**tauD (Alpha-ketoglutarate-dependent taurine dioxygenase) in Pseudomonas putida [Q88RA3]**

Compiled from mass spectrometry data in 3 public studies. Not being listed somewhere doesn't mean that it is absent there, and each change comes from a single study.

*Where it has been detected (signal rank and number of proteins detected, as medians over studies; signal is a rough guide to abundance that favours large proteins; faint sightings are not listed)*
* cultured cells; rank 1200 of 2000 (2 studies, 970 to 1400)

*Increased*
* Pseudomonas putida KT2440 cells; 0.5 uM PQQ vs DMSO, start-phase culture: 2.3× (n=4)
* Pseudomonas putida KT2440 cells; 50 uM PQQ vs DMSO, start-phase culture: 3.8× (n=4)

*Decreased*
* Pseudomonas putida KT2440 strain HGL0500 cultured in M9 glucose medium; isoprenol vs no isoprenol: quantified only in 0500 no isoprenol (n=3)
* Pseudomonas putida KT2440 strain HGL0640 cultured in M9 glucose medium; isoprenol vs no isoprenol: quantified only in 0640 no isoprenol (n=3)